== Drosophila melanogaster Peptidyl-prolyl cis-trans isomerase (CG17266) ==

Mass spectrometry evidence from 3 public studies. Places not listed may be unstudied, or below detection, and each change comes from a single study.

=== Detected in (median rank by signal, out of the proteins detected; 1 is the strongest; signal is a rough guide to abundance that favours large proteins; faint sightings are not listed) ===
- S2R+ cells; no. 2300 of 4200 (1 study)
- head; no. 3400 of 5300 (1 study)

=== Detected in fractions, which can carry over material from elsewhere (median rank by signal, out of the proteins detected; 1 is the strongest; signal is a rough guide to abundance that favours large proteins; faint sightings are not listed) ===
- embryo, nucleus; no. 440 of 3600 (1 study)